**IGFL1 – Insulin growth factor-like family member 1, Homo sapiens [Q6UW32]**

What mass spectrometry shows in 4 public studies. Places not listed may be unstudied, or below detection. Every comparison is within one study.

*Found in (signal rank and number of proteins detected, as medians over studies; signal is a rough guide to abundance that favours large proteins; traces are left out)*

skin organoid epidermis [rank 3600 of 7100 (1 study)]
esophagus [rank 4000 of 6000 (1 study)]
head and neck squamous cell carcinoma tumor [rank 6100 of 9200 (1 study)]

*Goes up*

DZNep vs vehicle, mock-infected, in primary normal human bronchial epithelial cells (NHBE) grown in culture: 4x (n=6)
DZNep vs vehicle, SARS-CoV-2 infected, in primary normal human bronchial epithelial cells (NHBE) grown in culture: 1.9x (n=6)
SARS-CoV infection vs mock, both vehicle-treated, in primary normal human bronchial epithelial cells (NHBE) grown in culture: 3.1x (n=6)